## C18H9.6 (Uncharacterized protein C18H9.6), Caenorhabditis elegans

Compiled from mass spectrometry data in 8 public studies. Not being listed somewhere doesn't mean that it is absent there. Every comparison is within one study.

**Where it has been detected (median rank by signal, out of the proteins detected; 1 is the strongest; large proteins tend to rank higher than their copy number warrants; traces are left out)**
  whole body  rank 1400 of 5100 (3 studies, 1300 to 1400)
  whole organism  rank 1800 of 5200 (2 studies, 1300 to 2400)
  intestine  rank 1500 of 2200 (1 study)
  L4 larva  rank 2700 of 6000 (1 study)

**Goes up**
  adult day 10 vs adult day 1, in single whole adult Caenorhabditis elegans worms: 2.7x (n=10)
  adult day 5 vs adult day 1, in single whole adult Caenorhabditis elegans worms: 2.9x (n=11)
  day 5 vs day 1 of adulthood, wild type, in whole adult C. elegans worms: 1.6x (n=4)